Metabolite differences between the 6 cm and 2 cm root segments of wild-type Arabidopsis thaliana

Arabidopsis thaliana wild-type plants were grown for three weeks on ArtSoil, and their roots were sliced into segments at 2, 4 and 6 cm from the tip. GC-MS of derivatized polar extracts was used to compare the older 6 cm segment with the segment nearest the tip.

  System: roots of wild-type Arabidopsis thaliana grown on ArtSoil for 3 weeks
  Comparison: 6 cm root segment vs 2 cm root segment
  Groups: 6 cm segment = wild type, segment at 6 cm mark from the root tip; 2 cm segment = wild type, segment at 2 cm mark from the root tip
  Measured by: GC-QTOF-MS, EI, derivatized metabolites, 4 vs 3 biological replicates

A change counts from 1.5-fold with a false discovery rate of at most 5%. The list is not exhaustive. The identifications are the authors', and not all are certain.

Of 35 compounds compared, 1 was higher and 3 lower in “6 cm segment” than in “2 cm segment”.

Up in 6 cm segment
molecule,factor,same_direction_in
Raffinose,46x,4/4

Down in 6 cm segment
name,factor,same_direction_in
Glyceric acid,7.3x,4/4
Fumaric acid,4.3x,4/4
Malic acid,3.8x,4/4

Raffinose, a galactosyl-sucrose oligosaccharide involved in carbon storage and stress protection, rises steeply in the older segment. Fumaric, malic and glyceric acids are lower there.